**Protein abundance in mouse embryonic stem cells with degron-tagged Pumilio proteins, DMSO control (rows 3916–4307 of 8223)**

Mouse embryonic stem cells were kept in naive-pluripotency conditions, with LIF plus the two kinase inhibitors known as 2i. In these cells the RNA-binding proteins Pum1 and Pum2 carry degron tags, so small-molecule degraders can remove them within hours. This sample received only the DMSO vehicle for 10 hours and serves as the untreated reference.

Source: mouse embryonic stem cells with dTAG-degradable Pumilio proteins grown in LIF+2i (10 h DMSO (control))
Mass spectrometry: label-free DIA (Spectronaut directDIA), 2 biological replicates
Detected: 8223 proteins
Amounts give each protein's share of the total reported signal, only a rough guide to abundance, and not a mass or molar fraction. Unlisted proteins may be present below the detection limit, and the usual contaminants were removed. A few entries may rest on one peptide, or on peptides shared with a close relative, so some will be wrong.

| Rank | Gene | Name | Share (ppm) |
| --- | --- | --- | --- |
| 3916 | Abraxas2 | BRISC complex subunit Abraxas 2 | 30 |
| 3917 | Lrp1 | Prolow-density lipoprotein receptor-related protein 1 | 30 |
| 3918 | Dtd2 | D-aminoacyl-tRNA deacylase 2 | 30 |
| 3919 | Slc39a10 | Zinc transporter ZIP10 | 30 |
| 3920 | Samd4b | Protein Smaug homolog 2 | 30 |
| 3921 | Memo1 | Protein MEMO1 | 30 |
| 3922 | Ndufa3 | NADH dehydrogenase [ubiquinone] 1 alpha subcomplex subunit 3 | 30 |
| 3923 | Casp8ap2 | CASP8-associated protein 2 | 30 |
| 3924 | Mnd1 | Meiotic nuclear division protein 1 homolog | 30 |
| 3925 | Acad11 | Acyl-CoA dehydrogenase family member 11 | 30 |
| 3926 | Znf451 | E3 SUMO-protein ligase ZNF451 | 30 |
| 3927 | Anxa5 | Annexin A5 | 30 |
| 3928 | Oas1a | 2'-5'-oligoadenylate synthase 1A | 30 |
| 3929 | Washc2 | WASH complex subunit 2 | 30 |
| 3930 | Cog3 | Conserved oligomeric Golgi complex subunit 3 | 30 |
| 3931 | Armt1 | Damage-control phosphatase ARMT1 | 30 |
| 3932 | Dph6 | Diphthine--ammonia ligase | 30 |
| 3933 | Cyp20a1 | Cytochrome P450 20A1 | 30 |
| 3934 | Smarcal1 | SWI/SNF-related matrix-associated actin-dependent regulator of chromatin subfamily A-like protein 1 | 30 |
| 3935 | Rnf138 | E3 ubiquitin-protein ligase RNF138 | 30 |
| 3936 | Ing5 | Inhibitor of growth protein 5 | 30 |
| 3937 | Calcoco2 | Calcium-binding and coiled-coil domain-containing protein 2 | 30 |
| 3938 | Polr3c | DNA-directed RNA polymerase III subunit RPC3 | 30 |
| 3939 | Prpf39 | Pre-mRNA-processing factor 39 | 30 |
| 3940 | Xrcc4 | DNA repair protein XRCC4 | 30 |
| 3941 | Ascc1 | Activating signal cointegrator 1 complex subunit 1 | 30 |
| 3942 | Rngtt | mRNA-capping enzyme | 30 |
| 3943 | Stx8 | Syntaxin-8 | 30 |
| 3944 | Tprkb | EKC/KEOPS complex subunit Tprkb | 30 |
| 3945 | Znf598 | E3 ubiquitin-protein ligase ZNF598 | 30 |
| 3946 | Acss2 | Acetyl-coenzyme A synthetase, cytoplasmic | 30 |
| 3947 | Tcf25 | Ribosome quality control complex subunit TCF25 | 30 |
| 3948 | Rpusd4 | Pseudouridylate synthase RPUSD4, mitochondrial | 30 |
| 3949 | Gga1 | ADP-ribosylation factor-binding protein GGA1 | 30 |
| 3950 | Cdc6 | Cell division control protein 6 homolog | 30 |
| 3951 | Zfand1 | AN1-type zinc finger protein 1 | 30 |
| 3952 | Hmgn1 | Non-histone chromosomal protein HMG-14 | 30 |
| 3953 | Tsen15 | tRNA-splicing endonuclease subunit Sen15 | 30 |
| 3954 | Tmem39a | Transmembrane protein 39A | 30 |
| 3955 | Arfgef2 | Brefeldin A-inhibited guanine nucleotide-exchange protein 2 | 30 |
| 3956 | Fam234a | Protein FAM234A | 30 |
| 3957 | Ppp1r12c | Protein phosphatase 1 regulatory subunit 12C | 30 |
| 3958 | Arap1 | Arf-GAP with Rho-GAP domain, ANK repeat and PH domain-containing protein 1 | 30 |
| 3959 | Creg1 | Protein CREG1 | 30 |
| 3960 | Aak1 | AP2-associated protein kinase 1 | 30 |
| 3961 | Ppie | Peptidyl-prolyl cis-trans isomerase E | 30 |
| 3962 | Eef1akmt4 | EEF1A lysine methyltransferase 4 | 30 |
| 3963 | Hmg20b | SWI/SNF-related matrix-associated actin-dependent regulator of chromatin subfamily E member 1-related | 30 |
| 3964 | Wbp4 | WW domain-binding protein 4 | 30 |
| 3965 | Tex30 | Testis-expressed protein 30 | 30 |
| 3966 | Gpatch4 | G patch domain-containing protein 4 | 29 |
| 3967 | Gns | N-acetylglucosamine-6-sulfatase | 29 |
| 3968 | Blvra | Biliverdin reductase A | 29 |
| 3969 | Timm29 | Mitochondrial import inner membrane translocase subunit Tim29 | 29 |
| 3970 | Arrb2 | Beta-arrestin-2 | 29 |
| 3971 | Golph3 | Golgi phosphoprotein 3 | 29 |
| 3972 | Tex2 | Testis-expressed protein 2 | 29 |
| 3973 | Sorl1 | Sortilin-related receptor | 29 |
| 3974 | Brcc3 | Lys-63-specific deubiquitinase BRCC36 | 29 |
| 3975 | Usf1 | Upstream stimulatory factor 1 | 29 |
| 3976 | Maea | E3 ubiquitin-protein transferase MAEA | 29 |
| 3977 | Elmo1 | Engulfment and cell motility protein 1 | 29 |
| 3978 | Polr2j | DNA-directed RNA polymerase II subunit RPB11 | 29 |
| 3979 | Ncapg2 | Condensin-2 complex subunit G2 | 29 |
| 3980 | Kti12 | Protein KTI12 homolog | 29 |
| 3981 | Anks1a | Ankyrin repeat and SAM domain-containing protein 1A | 29 |
| 3982 | Pet117 | Protein PET117 homolog, mitochondrial | 29 |
| 3983 | Prcp | Lysosomal Pro-X carboxypeptidase | 29 |
| 3984 | Pofut2 | GDP-fucose protein O-fucosyltransferase 2 | 29 |
| 3985 | Rbm47 | RNA-binding protein 47 | 29 |
| 3986 | Mvb12a | Multivesicular body subunit 12A | 29 |
| 3987 | Nom1 | Nucleolar MIF4G domain-containing protein 1 | 29 |
| 3988 | Snx4 | Sorting nexin-4 | 29 |
| 3989 | Znf48 | Zinc finger protein 48 | 29 |
| 3990 | Abcc1 | Multidrug resistance-associated protein 1 | 29 |
| 3991 | Mgat2 | Alpha-1,6-mannosyl-glycoprotein 2-beta-N-acetylglucosaminyltransferase | 29 |
| 3992 | Bles03 | UPF0696 protein C11orf68 homolog | 29 |
| 3993 | Hook3 | Protein Hook homolog 3 | 29 |
| 3994 | Syt17 | Synaptotagmin-17 | 29 |
| 3995 | Med20 | Mediator of RNA polymerase II transcription subunit 20 | 29 |
| 3996 | Mtm1 | Myotubularin | 29 |
| 3997 | Mepce | 7SK snRNA methylphosphate capping enzyme | 29 |
| 3998 | Mrps11 | Small ribosomal subunit protein uS11m | 29 |
| 3999 | Deptor | DEP domain-containing mTOR-interacting protein | 29 |
| 4000 | Nktr | NK-tumor recognition protein | 29 |
| 4001 | Klc2 | Kinesin light chain 2 | 29 |
| 4002 | Sdhd | Succinate dehydrogenase [ubiquinone] cytochrome b small subunit, mitochondrial | 29 |
| 4003 | Wdr4 | tRNA (guanine-N(7)-)-methyltransferase non-catalytic subunit WDR4 | 29 |
| 4004 | Kit | Mast/stem cell growth factor receptor Kit | 29 |
| 4005 | Dip2b | Disco-interacting protein 2 homolog B | 29 |
| 4006 | Atp5mk | ATP synthase F(0) complex subunit k, mitochondrial | 29 |
| 4007 | Dcp2 | m7GpppN-mRNA hydrolase | 29 |
| 4008 | Lgalsl | Galectin-related protein | 29 |
| 4009 | Hdac3 | Histone deacetylase 3 | 29 |
| 4010 | Cnnm2 | Metal transporter CNNM2 | 29 |
| 4011 | Sil1 | Nucleotide exchange factor SIL1 | 29 |
| 4012 | Cyth1 | Cytohesin-1 | 29 |
| 4013 | Arfgef1 | Brefeldin A-inhibited guanine nucleotide-exchange protein 1 | 29 |
| 4014 | Med21 | Mediator of RNA polymerase II transcription subunit 21 | 29 |
| 4015 | Smad4 | Mothers against decapentaplegic homolog 4 | 29 |
| 4016 | Gemin2 | Gem-associated protein 2 | 29 |
| 4017 | Ino80c | INO80 complex subunit C | 29 |
| 4018 | Nol12 | Nucleolar protein 12 | 29 |
| 4019 | Nr5a2 | Nuclear receptor subfamily 5 group A member 2 | 29 |
| 4020 | Med30 | Mediator of RNA polymerase II transcription subunit 30 | 29 |
| 4021 | Zc3hav1l | Zinc finger CCCH-type antiviral protein 1-like | 29 |
| 4022 | Tcf20 | Transcription factor 20 | 29 |
| 4023 | Inppl1 | Phosphatidylinositol 3,4,5-trisphosphate 5-phosphatase 2 | 29 |
| 4024 | Mrps26 | Small ribosomal subunit protein mS26 | 29 |
| 4025 | Gusb | Beta-glucuronidase | 29 |
| 4026 | Zswim1 | Zinc finger SWIM domain-containing protein 1 | 29 |
| 4027 | Coq3 | Ubiquinone biosynthesis O-methyltransferase, mitochondrial | 29 |
| 4028 | Qrsl1 | Glutamyl-tRNA(Gln) amidotransferase subunit A, mitochondrial | 29 |
| 4029 | Dgke | Diacylglycerol kinase epsilon | 29 |
| 4030 | Top2b | DNA topoisomerase 2-beta | 29 |
| 4031 | Znf143 | Zinc finger protein 143 | 29 |
| 4032 | Ldb1 | LIM domain-binding protein 1 | 29 |
| 4033 | Pcyt2 | Ethanolamine-phosphate cytidylyltransferase | 29 |
| 4034 | Yipf4 | Protein YIPF4 | 29 |
| 4035 | Brms1l | Breast cancer metastasis-suppressor 1-like protein | 29 |
| 4036 | Pnpo | Pyridoxine-5'-phosphate oxidase | 29 |
| 4037 | Sgf29 | SAGA-associated factor 29 | 29 |
| 4038 | Kif18a | Kinesin-like protein KIF18A | 28 |
| 4039 | Diaph3 | Protein diaphanous homolog 3 | 28 |
| 4040 | Dph1 | 2-(3-amino-3-carboxypropyl)histidine synthase subunit 1 | 28 |
| 4041 | Llph | Protein LLP homolog | 28 |
| 4042 | Mical1 | [F-actin]-monooxygenase MICAL1 | 28 |
| 4043 | Ctbp1 | C-terminal-binding protein 1 | 28 |
| 4044 | Usp37 | Ubiquitin carboxyl-terminal hydrolase 37 | 28 |
| 4045 | Q6PIU9 | Uncharacterized protein FLJ45252 homolog | 28 |
| 4046 | Pole | DNA polymerase epsilon catalytic subunit A | 28 |
| 4047 | Trim6 | Tripartite motif-containing protein 6 | 28 |
| 4048 | Itsn2 | Intersectin-2 | 28 |
| 4049 | Mcm10 | Protein MCM10 homolog | 28 |
| 4050 | Nubpl | Iron-sulfur cluster transfer protein NUBPL | 28 |
| 4051 | Dtx2 | Probable E3 ubiquitin-protein ligase DTX2 | 28 |
| 4052 | Ahcyl1 | S-adenosylhomocysteine hydrolase-like protein 1 | 28 |
| 4053 | Znhit2 | Zinc finger HIT domain-containing protein 2 | 28 |
| 4054 | Phf8 | Histone lysine demethylase PHF8 | 28 |
| 4055 | Ddx55 | ATP-dependent RNA helicase DDX55 | 28 |
| 4056 | Bcl2l1 | Bcl-2-like protein 1 | 28 |
| 4057 | Haus7 | HAUS augmin-like complex subunit 7 | 28 |
| 4058 | Tnc | Tenascin | 28 |
| 4059 | Tmsb4x | Thymosin beta-4 | 28 |
| 4060 | Tubgcp3 | Gamma-tubulin complex component 3 | 28 |
| 4061 | Adat3 | Probable inactive tRNA-specific adenosine deaminase-like protein 3 | 28 |
| 4062 | Maip1 | m-AAA protease-interacting protein 1, mitochondrial | 28 |
| 4063 | Nup42 | Nucleoporin NUP42 | 28 |
| 4064 | Degs1 | Sphingolipid delta(4)-desaturase DES1 | 28 |
| 4065 | Fam76b | Protein FAM76B | 28 |
| 4066 | Pkn1 | Serine/threonine-protein kinase N1 | 28 |
| 4067 | Epn2 | Epsin-2 | 28 |
| 4068 | Cmtr1 | Cap-specific mRNA (nucleoside-2'-O-)-methyltransferase 1 | 28 |
| 4069 | Rtn4ip1 | NAD(P)H oxidoreductase RTN4IP1, mitochondrial | 28 |
| 4070 | Piezo1 | Piezo-type mechanosensitive ion channel component 1 | 28 |
| 4071 | Sbf1 | Myotubularin-related protein 5 | 28 |
| 4072 | Ankrd13a | Ankyrin repeat domain-containing protein 13A | 28 |
| 4073 | Grm1 | Metabotropic glutamate receptor 1 | 28 |
| 4074 | Slain2 | SLAIN motif-containing protein 2 | 28 |
| 4075 | Nynrin | Protein NYNRIN | 28 |
| 4076 | Tprn | Taperin | 28 |
| 4077 | Gltp | Glycolipid transfer protein | 28 |
| 4078 | Alg11 | GDP-Man:Man(3)GlcNAc(2)-PP-Dol alpha-1,2-mannosyltransferase | 28 |
| 4079 | Ttc33 | Tetratricopeptide repeat protein 33 | 28 |
| 4080 | Mad2l1bp | MAD2L1-binding protein | 28 |
| 4081 | Irf2bp1 | Interferon regulatory factor 2-binding protein 1 | 28 |
| 4082 | Mpc2 | Mitochondrial pyruvate carrier 2 | 28 |
| 4083 | DSCC1 | Sister chromatid cohesion protein DCC1 | 28 |
| 4084 | Rad51c | DNA repair protein RAD51 homolog 3 | 28 |
| 4085 | Niban1 | Protein Niban 1 | 28 |
| 4086 | Nthl1 | Endonuclease III-like protein 1 | 28 |
| 4087 | Anapc10 | Anaphase-promoting complex subunit 10 | 28 |
| 4088 | Sco2 | Protein SCO2 homolog, mitochondrial | 28 |
| 4089 | Aurkaip1 | Small ribosomal subunit protein mS38 | 28 |
| 4090 | Man2b2 | Epididymis-specific alpha-mannosidase | 28 |
| 4091 | R3hdm2 | R3H domain-containing protein 2 | 28 |
| 4092 | Fbxo28 | F-box only protein 28 | 28 |
| 4093 | Atg16l1 | Autophagy-related protein 16-1 | 28 |
| 4094 | Slc20a2 | Sodium-dependent phosphate transporter 2 | 28 |
| 4095 | Rpusd3 | Mitochondrial mRNA pseudouridine synthase Rpusd3 | 28 |
| 4096 | Mettl5 | rRNA N(6)-adenosine-methyltransferase METTL5 | 28 |
| 4097 | Kdm6a | Lysine-specific demethylase 6A | 28 |
| 4098 | Rabgef1 | Rab5 GDP/GTP exchange factor | 28 |
| 4099 | Ccnl2 | Cyclin-L2 | 28 |
| 4100 | Dph5 | Diphthine methyl ester synthase | 28 |
| 4101 | Smg8 | Nonsense-mediated mRNA decay factor SMG8 | 28 |
| 4102 | Tmed5 | Transmembrane emp24 domain-containing protein 5 | 28 |
| 4103 | Auh | Methylglutaconyl-CoA hydratase, mitochondrial | 28 |
| 4104 | Ptdss1 | Phosphatidylserine synthase 1 | 28 |
| 4105 | Gtf2h1 | General transcription factor IIH subunit 1 | 28 |
| 4106 | Ube2j2 | Ubiquitin-conjugating enzyme E2 J2 | 28 |
| 4107 | Tesk2 | Dual specificity testis-specific protein kinase 2 | 28 |
| 4108 | Nbn | Nibrin | 28 |
| 4109 | Cryl1 | Lambda-crystallin homolog | 28 |
| 4110 | Paat | ATPase PAAT | 28 |
| 4111 | Tbl1x | F-box-like/WD repeat-containing protein TBL1X | 28 |
| 4112 | Limd2 | LIM domain-containing protein 2 | 28 |
| 4113 | Med18 | Mediator of RNA polymerase II transcription subunit 18 | 28 |
| 4114 | Mmtag2 | Multiple myeloma tumor-associated protein 2 homolog | 28 |
| 4115 | Wwp2 | NEDD4-like E3 ubiquitin-protein ligase WWP2 | 28 |
| 4116 | Taf6l | TAF6-like RNA polymerase II p300/CBP-associated factor-associated factor 65 kDa subunit 6L | 28 |
| 4117 | Npepl1 | Probable aminopeptidase NPEPL1 | 28 |
| 4118 | Golt1b | Vesicle transport protein GOT1B | 27 |
| 4119 | Sipa1l3 | Signal-induced proliferation-associated 1-like protein 3 | 27 |
| 4120 | Cbll1 | E3 ubiquitin-protein ligase Hakai | 27 |
| 4121 | Rab3gap2 | Rab3 GTPase-activating protein non-catalytic subunit | 27 |
| 4122 | Ppp4r3b | Serine/threonine-protein phosphatase 4 regulatory subunit 3B | 27 |
| 4123 | Mrrf | Ribosome-recycling factor, mitochondrial | 27 |
| 4124 | Gatc | Glutamyl-tRNA(Gln) amidotransferase subunit C, mitochondrial | 27 |
| 4125 | Katnb1 | Katanin p80 WD40 repeat-containing subunit B1 | 27 |
| 4126 | H2bc26/H2bu2 | Histone H2B type 3-B | 27 |
| 4127 | Xxylt1 | Xyloside xylosyltransferase 1 | 27 |
| 4128 | Chd1l | Chromodomain-helicase-DNA-binding protein 1-like | 27 |
| 4129 | Gjb3 | Gap junction beta-3 protein | 27 |
| 4130 | Mrpl30 | Large ribosomal subunit protein uL30m | 27 |
| 4131 | Ppp3ca | Protein phosphatase 3 catalytic subunit alpha | 27 |
| 4132 | Terf2ip | Telomeric repeat-binding factor 2-interacting protein 1 | 27 |
| 4133 | Ube3c | Ubiquitin-protein ligase E3C | 27 |
| 4134 | Fam83d | Protein FAM83D | 27 |
| 4135 | Slc27a1 | Long-chain fatty acid transport protein 1 | 27 |
| 4136 | Nme3 | Nucleoside diphosphate kinase 3 | 27 |
| 4137 | Vac14 | Protein VAC14 homolog | 27 |
| 4138 | Tlk2 | Serine/threonine-protein kinase tousled-like 2 | 27 |
| 4139 | Msra | Mitochondrial peptide methionine sulfoxide reductase | 27 |
| 4140 | Ehd3 | EH domain-containing protein 3 | 27 |
| 4141 | Cdc42bpb | Serine/threonine-protein kinase MRCK beta | 27 |
| 4142 | Stard3nl | STARD3 N-terminal-like protein | 27 |
| 4143 | Cox7a1 | Cytochrome c oxidase subunit 7A1, mitochondrial | 27 |
| 4144 | Sin3b | Paired amphipathic helix protein Sin3b | 27 |
| 4145 | Ndufaf3 | NADH dehydrogenase [ubiquinone] 1 alpha subcomplex assembly factor 3 | 27 |
| 4146 | Tax1bp1 | Tax1-binding protein 1 homolog | 27 |
| 4147 | Marcks | Myristoylated alanine-rich C-kinase substrate | 27 |
| 4148 | Gde1 | Glycerophosphodiester phosphodiesterase 1 | 27 |
| 4149 | Phka1 | Phosphorylase b kinase regulatory subunit alpha, skeletal muscle isoform | 27 |
| 4150 | Cdk5rap1 | Mitochondrial tRNA methylthiotransferase CDK5RAP1 | 27 |
| 4151 | Smarca2 | SWI/SNF-related matrix-associated actin-dependent regulator of chromatin subfamily A member 2 | 27 |
| 4152 | Slc25a17 | Peroxisomal membrane protein PMP34 | 27 |
| 4153 | Eif4enif1 | Eukaryotic translation initiation factor 4E transporter | 27 |
| 4154 | Cwf19l2 | CWF19-like protein 2 | 27 |
| 4155 | Q8C5K5 | Uncharacterized protein CXorf38 homolog | 27 |
| 4156 | Pcyox1l | Prenylcysteine oxidase 1-like | 27 |
| 4157 | Ocrl | Inositol polyphosphate 5-phosphatase OCRL | 27 |
| 4158 | Hexim1 | Protein HEXIM1 | 27 |
| 4159 | Ccnb2 | G2/mitotic-specific cyclin-B2 | 27 |
| 4160 | Ldlr | Low-density lipoprotein receptor | 27 |
| 4161 | Eps8l2 | Epidermal growth factor receptor kinase substrate 8-like protein 2 | 27 |
| 4162 | Mtmr3 | Phosphatidylinositol-3,5-bisphosphate 3-phosphatase MTMR3 | 27 |
| 4163 | Nme7 | Nucleoside diphosphate kinase homolog 7 | 27 |
| 4164 | Coa6 | Cytochrome c oxidase assembly factor 6 homolog | 27 |
| 4165 | Ncor1 | Nuclear receptor corepressor 1 | 27 |
| 4166 | Smyd3 | Histone-lysine N-methyltransferase SMYD3 | 27 |
| 4167 | Cisd3 | CDGSH iron-sulfur domain-containing protein 3, mitochondrial | 27 |
| 4168 | Dpysl5 | Dihydropyrimidinase-related protein 5 | 27 |
| 4169 | Itpr3 | Inositol 1,4,5-trisphosphate-gated calcium channel ITPR3 | 27 |
| 4170 | Nol4l | Nucleolar protein 4-like | 27 |
| 4171 | Sigmar1 | Sigma non-opioid intracellular receptor 1 | 27 |
| 4172 | Tead1 | Transcriptional enhancer factor TEF-1 | 27 |
| 4173 | Kdelr3 | ER lumen protein-retaining receptor 3 | 27 |
| 4174 | Atg3 | Ubiquitin-like-conjugating enzyme ATG3 | 27 |
| 4175 | Gnpda2 | Glucosamine-6-phosphate deaminase 2 | 27 |
| 4176 | Slc27a3 | Long-chain fatty acid transport protein 3 | 27 |
| 4177 | Serhl | Serine hydrolase-like protein | 27 |
| 4178 | Q8R3Y5 | Uncharacterized protein C19orf47 homolog | 27 |
| 4179 | Brat1 | Integrator complex assembly factor BRAT1 | 27 |
| 4180 | Wdr44 | WD repeat-containing protein 44 | 27 |
| 4181 | Timm10b | Mitochondrial import inner membrane translocase subunit Tim10 B | 27 |
| 4182 | Snx17 | Sorting nexin-17 | 27 |
| 4183 | Arhgap10 | Rho GTPase-activating protein 10 | 27 |
| 4184 | Numb | Protein numb homolog | 27 |
| 4185 | Gpatch1 | G patch domain-containing protein 1 | 27 |
| 4186 | Cox15 | Heme A synthase COX15 | 27 |
| 4187 | Med1 | Mediator of RNA polymerase II transcription subunit 1 | 27 |
| 4188 | Camk2b | Calcium/calmodulin-dependent protein kinase type II subunit beta | 27 |
| 4189 | Elf2 | ETS-related transcription factor Elf-2 | 27 |
| 4190 | Znf710 | Zinc finger protein 710 | 27 |
| 4191 | Mios | GATOR2 complex protein MIOS | 27 |
| 4192 | Yeats4 | YEATS domain-containing protein 4 | 26 |
| 4193 | Rai14 | Ankycorbin | 26 |
| 4194 | Golga7 | Golgin subfamily A member 7 | 26 |
| 4195 | Cadm4 | Cell adhesion molecule 4 | 26 |
| 4196 | Mettl3 | N(6)-adenosine-methyltransferase catalytic subunit METTL3 | 26 |
| 4197 | Vps16 | Vacuolar protein sorting-associated protein 16 homolog | 26 |
| 4198 | Ppp1r13b | Apoptosis-stimulating of p53 protein 1 | 26 |
| 4199 | Q922M7 | Ashwin | 26 |
| 4200 | Oxnad1 | Oxidoreductase NAD-binding domain-containing protein 1 | 26 |
| 4201 | Bcar1 | Breast cancer anti-estrogen resistance protein 1 | 26 |
| 4202 | Cib1 | Calcium and integrin-binding protein 1 | 26 |
| 4203 | Pigu | GPI-anchor transamidase component PIGU | 26 |
| 4204 | Cdca7 | Cell division cycle-associated protein 7 | 26 |
| 4205 | Eng | Endoglin | 26 |
| 4206 | Spg21 | Maspardin | 26 |
| 4207 | Rexo4 | RNA exonuclease 4 | 26 |
| 4208 | Tmf1 | TATA element modulatory factor | 26 |
| 4209 | Uxt | Protein UXT | 26 |
| 4210 | Gtf3c4 | General transcription factor 3C polypeptide 4 | 26 |
| 4211 | Rabepk | Rab9 effector protein with kelch motifs | 26 |
| 4212 | Rnf214 | RING finger protein 214 | 26 |
| 4213 | Tagln3 | Transgelin-3 | 26 |
| 4214 | Dlgap4 | Disks large-associated protein 4 | 26 |
| 4215 | Setd2 | Histone-lysine N-methyltransferase SETD2 | 26 |
| 4216 | Rbm4 | RNA-binding protein 4 | 26 |
| 4217 | Ncapd3 | Condensin-2 complex subunit D3 | 26 |
| 4218 | Ggh | Gamma-glutamyl hydrolase | 26 |
| 4219 | Rptor | Regulatory-associated protein of mTOR | 26 |
| 4220 | Haus3 | HAUS augmin-like complex subunit 3 | 26 |
| 4221 | Atxn3 | Ataxin-3 | 26 |
| 4222 | Uri1 | Unconventional prefoldin RPB5 interactor | 26 |
| 4223 | Gfpt1 | Glutamine--fructose-6-phosphate aminotransferase [isomerizing] 1 | 26 |
| 4224 | Rnpc3 | RNA-binding region-containing protein 3 | 26 |
| 4225 | Med19 | Mediator of RNA polymerase II transcription subunit 19 | 26 |
| 4226 | Ess2 | Splicing factor ESS-2 homolog | 26 |
| 4227 | Dmac1 | Distal membrane-arm assembly complex protein 1 | 26 |
| 4228 | Dock1 | Dedicator of cytokinesis protein 1 | 26 |
| 4229 | Gyg1 | Glycogenin-1 | 26 |
| 4230 | Stx4 | Syntaxin-4 | 26 |
| 4231 | Ptgr2 | Prostaglandin reductase 2 | 26 |
| 4232 | Fndc3a | Fibronectin type-III domain-containing protein 3A | 26 |
| 4233 | Tssc4 | U5 small nuclear ribonucleoprotein TSSC4 | 26 |
| 4234 | Acbd3 | Golgi resident protein GCP60 | 26 |
| 4235 | Slc25a10 | Mitochondrial dicarboxylate carrier | 26 |
| 4236 | Pop7 | Ribonuclease P protein subunit p20 | 26 |
| 4237 | Sp2 | Transcription factor Sp2 | 26 |
| 4238 | Slc35e1 | Solute carrier family 35 member E1 | 26 |
| 4239 | Cenpp | Centromere protein P | 26 |
| 4240 | Fxyd6 | FXYD domain-containing ion transport regulator 6 | 26 |
| 4241 | Pltp | Phospholipid transfer protein | 26 |
| 4242 | Fdx2 | Ferredoxin-2, mitochondrial | 26 |
| 4243 | Atad5 | ATPase family AAA domain-containing protein 5 | 26 |
| 4244 | Dnm3 | Dynamin-3 | 26 |
| 4245 | Itga3 | Integrin alpha-3 | 26 |
| 4246 | Sepsecs | O-phosphoseryl-tRNA(Sec) selenium transferase | 26 |
| 4247 | Tmem201 | Transmembrane protein 201 | 26 |
| 4248 | Sh3glb1 | Endophilin-B1 | 26 |
| 4249 | Kirrel1 | Kin of IRRE-like protein 1 | 26 |
| 4250 | Rbm12b1 | RNA-binding protein 12B-A | 26 |
| 4251 | Ino80b | INO80 complex subunit B | 26 |
| 4252 | Tacc2 | Transforming acidic coiled-coil-containing protein 2 | 26 |
| 4253 | Tango6 | Transport and Golgi organization protein 6 homolog | 26 |
| 4254 | Trim26 | Tripartite motif-containing protein 26 | 26 |
| 4255 | Afap1 | Actin filament-associated protein 1 | 26 |
| 4256 | Tpd52l1 | Tumor protein D53 | 26 |
| 4257 | Tmem160 | Transmembrane protein 160 | 26 |
| 4258 | Ncaph2 | Condensin-2 complex subunit H2 | 26 |
| 4259 | Ube2g1 | Ubiquitin-conjugating enzyme E2 G1 | 26 |
| 4260 | Ndrg2 | Protein NDRG2 | 26 |
| 4261 | Creb1 | Cyclic AMP-responsive element-binding protein 1 | 26 |
| 4262 | Cdipt | CDP-diacylglycerol--inositol 3-phosphatidyltransferase | 26 |
| 4263 | Rtf2 | Replication termination factor 2 | 26 |
| 4264 | Snap47 | Synaptosomal-associated protein 47 | 26 |
| 4265 | Pmm2 | Phosphomannomutase 2 | 26 |
| 4266 | Edem3 | ER degradation-enhancing alpha-mannosidase-like protein 3 | 26 |
| 4267 | Mrpl10 | Large ribosomal subunit protein uL10m | 26 |
| 4268 | Snip1 | Smad nuclear-interacting protein 1 | 26 |
| 4269 | Kdm6b | Lysine-specific demethylase 6B | 26 |
| 4270 | Ap1s2 | AP-1 complex subunit sigma-2 | 26 |
| 4271 | Selenoi | Ethanolaminephosphotransferase 1 | 26 |
| 4272 | Ptcd1 | Pentatricopeptide repeat-containing protein 1, mitochondrial | 26 |
| 4273 | Wdr11 | WD repeat-containing protein 11 | 26 |
| 4274 | Trappc13 | Trafficking protein particle complex subunit 13 | 26 |
| 4275 | Wfs1 | Wolframin | 26 |
| 4276 | Pgghg | Protein-glucosylgalactosylhydroxylysine glucosidase | 26 |
| 4277 | Ppp2r5a | Serine/threonine-protein phosphatase 2A 56 kDa regulatory subunit alpha isoform | 26 |
| 4278 | Smg6 | Telomerase-binding protein EST1A | 25 |
| 4279 | Ric8b | Chaperone Ric-8B | 25 |
| 4280 | Slbp | Histone RNA hairpin-binding protein | 25 |
| 4281 | Cep131 | Centrosomal protein of 131 kDa | 25 |
| 4282 | Frmd8 | FERM domain-containing protein 8 | 25 |
| 4283 | Tfap2c | Transcription factor AP-2 gamma | 25 |
| 4284 | Dnajc6 | Auxilin | 25 |
| 4285 | Brca2 | Breast cancer type 2 susceptibility protein homolog | 25 |
| 4286 | Trappc12 | Trafficking protein particle complex subunit 12 | 25 |
| 4287 | Prpf18 | Pre-mRNA-splicing factor 18 | 25 |
| 4288 | Smg5 | Nonsense-mediated mRNA decay factor SMG5 | 25 |
| 4289 | Ptpn12 | Tyrosine-protein phosphatase non-receptor type 12 | 25 |
| 4290 | Nefm | Neurofilament medium polypeptide | 25 |
| 4291 | Glul | Glutamine synthetase | 25 |
| 4292 | Phpt1 | 14 kDa phosphohistidine phosphatase | 25 |
| 4293 | Cic | Protein capicua homolog | 25 |
| 4294 | Trpt1 | tRNA 2'-phosphotransferase 1 | 25 |
| 4295 | Tinf2 | TERF1-interacting nuclear factor 2 | 25 |
| 4296 | Rangrf | Ran guanine nucleotide release factor | 25 |
| 4297 | Cnot4 | CCR4-NOT transcription complex subunit 4 | 25 |
| 4298 | Ina | Alpha-internexin | 25 |
| 4299 | Fuca1 | Tissue alpha-L-fucosidase | 25 |
| 4300 | Klf4 | Krueppel-like factor 4 | 25 |
| 4301 | Diablo | Diablo IAP-binding mitochondrial protein | 25 |
| 4302 | Lrba | Lipopolysaccharide-responsive and beige-like anchor protein | 25 |
| 4303 | Slc16a6 | Monocarboxylate transporter 7 | 25 |
| 4304 | Prorsd1 | Prolyl-tRNA synthetase associated domain-containing protein 1 | 25 |
| 4305 | Lrrc34 | Leucine-rich repeat-containing protein 34 | 25 |
| 4306 | Tppp3 | Tubulin polymerization-promoting protein family member 3 | 25 |
| 4307 | Nudt1 | Oxidized purine nucleoside triphosphate hydrolase | 25 |